## Mus musculus Eif4e3 – Eukaryotic translation initiation factor 4E type 3 [Q9DBB5]

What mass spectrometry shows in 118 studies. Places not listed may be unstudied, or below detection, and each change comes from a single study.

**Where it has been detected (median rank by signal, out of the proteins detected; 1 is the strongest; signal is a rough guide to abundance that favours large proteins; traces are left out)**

late 2-cell embryo [no. 330 of 5200 (2 studies, 240 to 410)]
late 1-cell embryo [no. 340 of 5200 (2 studies, 250 to 420)]
MII oocytes [no. 400 of 5200 (3 studies, 180 to 470)]
oocytes [no. 390 of 2000 (5 studies, 240 to 890)]
2-cell embryo [no. 420 of 1800 (2 studies, 410 to 420)]
4-cell embryo [no. 420 of 1700 (4 studies, 410 to 490)]
1-cell embryo [no. 460 of 2000 (2 studies, 400 to 530)]
8-cell embryo [no. 480 of 1900 (4 studies, 410 to 730)]
metaphase II oocytes [no. 450 of 1600 (1 study)]
morula [no. 600 of 2400 (4 studies, 500 to 640)]
germinal vesicle oocytes [no. 860 of 3800 (2 studies, 450 to 1300)]
oocytes and preimplantation embryos [no. 780 of 2600 (1 study)]
tibialis anterior muscle [no. 820 of 1900 (1 study)]
quadriceps muscle [no. 1100 of 3100 (3 studies, 660 to 1300)]
ovary [no. 2000 of 7900 (1 study)]
T cells [no. 2000 of 7400 (1 study)]
gastrocnemius muscle [no. 1400 of 3800 (4 studies, 640 to 2000)]
full-grown oocytes [no. 1400 of 3200 (2 studies, 930 to 1800)]
γδT17 cells [no. 2000 of 6100 (1 study)]
rectus femoris muscle [no. 1400 of 2700 (1 study)]
blastocyst [no. 1700 of 4200 (3 studies, 1300 to 1800)]
brown adipose tissue [no. 2100 of 6000 (5 studies, 1500 to 4500)]
adipose tissue [no. 2300 of 6500 (1 study)]
heart left ventricle [no. 1900 of 4200 (3 studies, 1400 to 3300)]
testis [no. 2900 of 9500 (2 studies, 740 to 5100)]
subcutaneous white adipose tissue [no. 2500 of 6900 (2 studies, 2100 to 2900)]
spinal cord macrophages [no. 2900 of 8400 (1 study)]
skeletal muscle [no. 1800 of 3500 (6 studies, 1200 to 2500)]
thymus [no. 3000 of 7800 (3 studies, 1700 to 5200)]
immortalized bone marrow-derived macrophages [no. 2500 of 5100 (1 study)]
right ventricle [no. 2500 of 5000 (2 studies, 2100 to 2800)]
epididymal white adipose tissue [no. 2800 of 6200 (3 studies, 1400 to 2900)]
peritoneal macrophages [no. 2900 of 6800 (1 study)]
left atrium [no. 2700 of 5500 (1 study)]
diaphragm [no. 2900 of 6100 (1 study)]
left ventricle [no. 2700 of 4900 (4 studies, 2000 to 2900)]
splenic red pulp macrophages [no. 3100 of 6400 (1 study)]
CD4+ T cells [no. 3000 of 6100 (5 studies, 1600 to 4800)]
cytotoxic T cells [no. 3200 of 6600 (5 studies, 2500 to 3900)]
bone marrow neutrophils [no. 2400 of 3400 (1 study)]
right atrium [no. 3000 of 5500 (1 study)]
heart [no. 2800 of 4900 (11 studies, middle half 2500 to 3100)]
muscle [no. 2400 of 3500 (1 study)]
liver sinusoidal endothelial cells [no. 3400 of 6500 (1 study)]
gonadal white adipocytes [no. 3800 of 7600 (1 study)]
Th2 cells [no. 3700 of 7100 (1 study)]
microglia [no. 3800 of 7000 (5 studies, 3200 to 6700)]
subcutaneous adipose tissue [no. 3600 of 6200 (2 studies, 2100 to 5100)]
bone marrow inflammatory monocytes [no. 3800 of 6700 (1 study)]
mini-oocytes [no. 3700 of 6000 (1 study)]
bone marrow-derived macrophages [no. 3800 of 6500 (3 studies, 3800 to 5100)]
lung [no. 4500 of 8800 (4 studies, 3000 to 5900)]
pancreatic islets [no. 4400 of 8400 (3 studies, 4100 to 4800)]
spleen [no. 4400 of 8100 (3 studies, 3700 to 5200)]
colon [no. 4800 of 9400 (2 studies, 3200 to 6300)]
AML cells [no. 3700 of 5600 (1 study)]
Th17 cells [no. 4100 of 6000 (1 study)]
CD8+ T cells [no. 4600 of 7100 (9 studies, middle half 3700 to 4900)]
C2C12 cells [no. 4700 of 7200 (1 study)]
visceral adipose tissue [no. 5400 of 8700 (1 study)]
kidney glomerulus [no. 5400 of 8800 (1 study)]
BV-2 cells [no. 5300 of 8100 (1 study)]
MIN6 cells [no. 5400 of 8300 (1 study)]
glomeruli [no. 6500 of 9700 (1 study)]

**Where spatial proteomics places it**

cytoplasm [liver]

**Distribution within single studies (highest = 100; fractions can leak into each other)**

1-cell embryo 100, 8-cell embryo 99, germinal vesicle oocytes 95, 4-cell embryo 94, down to blastocyst 29
MII oocytes 100, 4-cell embryo 100, late 2-cell embryo 97, late 1-cell embryo 91, down to blastocyst 22
microglia 100, cultured microglia 34, BV-2 cells 28

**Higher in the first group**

TLR9 ligand added vs none, in wild-type B cells stimulated with anti-IgM and anti-CD40, in splenic CD23+ B cells from mice, purified and stimulated in vitro: 2.2× (n=4)
TLR9 ligand added vs none, in Rock1 knockout B cells stimulated with anti-IgM and anti-CD40, in splenic CD23+ B cells from mice, purified and stimulated in vitro: 3× (n=4)
anti-CD40 (40 h) vs naive, in B cells purified from lymph nodes of adult C57BL/6 mice: quantified only in CD40 (n=3)
treated vs untreated, in ileum of mice: 1.8× (n=8)
CDAHFD vs regular chow, in liver of mice: 1.5× (n=6)
hepatocyte-specific Atg7 knockout vs control, in cytoplasmic fraction of livers from 3-month-old C57BL/6 mice: 7.5×
postnatal day 5 vs day 2, in oocytes isolated from mouse ovaries: 8.2× (n=6)
postnatal day 10 vs day 5, in oocytes isolated from mouse ovaries: 2.1× (n=6)
postnatal day 15 vs day 10, in oocytes isolated from mouse ovaries: 4.5× (n=6)
anti-IL-17RA antibody vs vehicle gel, both with imiquimod, in back skin of adult mice: 1.6× (n=6)
cold (5 °C) vs thermoneutral (30 °C), 3 weeks, in subcutaneous white adipose tissue of male C57BL/6J mice: 1.6× (n=5)

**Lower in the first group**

LPS and IL-4 (24 h) vs naive, in CD19+ B cells sorted from lymph nodes of adult C57BL/6 mice: 2.5× (n=3)
blastocyst vs full-grown oocyte, in blastocysts from C57BL/6J female x PWK/PhJ male mice, cultured in vitro from 8-cell embryos vs full-grown oocytes of C57BL/6J female mice: 7.1× (n=2)
Compound 27 Elovl1 inhibitor (5 days) vs vehicle, in cytoplasmic fraction of bone marrow cells from INR leukemic mice co-cultured with bone marrow endothelial cells: 1.6× (n=3)
Compound 27 Elovl1 inhibitor (7 days) vs vehicle, in membrane fraction of bone marrow cells from INR leukemic mice co-cultured with bone marrow endothelial cells: 1.6× (n=3)
FOXK1 overexpression vs empty vector, non-stimulated, in primary CD4+ T cells from mice transduced with a Foxk1 vector vs primary CD4+ T cells from mice transduced with an empty vector: 1.6× (n=4)
CD3/CD28 activation for 24 h vs non-stimulated, empty vector, in primary CD4+ T cells from mice transduced with an empty vector: 2.2× (n=4)
CD3/CD28 activation for 48 h vs non-stimulated, empty vector, in primary CD4+ T cells from mice transduced with an empty vector: 2.5× (n=4)
Pam3CSK4 priming then transfected lipid IVa vs untreated, in immortalized bone-marrow-derived macrophages from mice: quantified only in Untreated (n=3)
4 weeks vs 1 week of age, in kidney of C57BL/6J mice: 2× (n=10)
4F mini-oocytes (day 21) vs in vivo fully grown oocytes, in oocyte-like cells (mini-oocytes) induced in culture from mouse embryonic stem cells vs fully grown oocytes collected from ovaries of mice: 3.3× (n=3)
8F mini-oocytes (day 21) vs in vivo fully grown oocytes, in oocyte-like cells (mini-oocytes) induced in culture from mouse embryonic stem cells vs fully grown oocytes collected from ovaries of mice: 2.9× (n=3)
Pkp2 conditional knockout vs control, in right ventricle of mice: 1.4× (n=5)
high-fat diet in low responders vs control diet, in subcutaneous white adipose tissue of adult male C57BL/6 mice: 2.3× (n=5)

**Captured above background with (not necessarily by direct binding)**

5' cap0 dsRNA vs 5' hydroxyl dsRNA, in nucleic acid affinity pull-downs from lysates of mouse RAW 264.7 macrophages: quantified only in dsRNA-CAP0 (n=4)

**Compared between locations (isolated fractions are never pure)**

kidney vs liver, ZT4, in Mus musculus nuclear extract: 2× higher (n=3)
kidney vs liver, ZT7, in Mus musculus nuclear extract: 2× higher (n=3)
lung vs liver, ZT7, in Mus musculus nuclear extract: 4.5× higher (n=3)
right atrium vs right ventricle, in heart tissue of mice: 1.9× lower (n=3)
thymus vs spleen, in Mus musculus: 2.1× higher (n=3)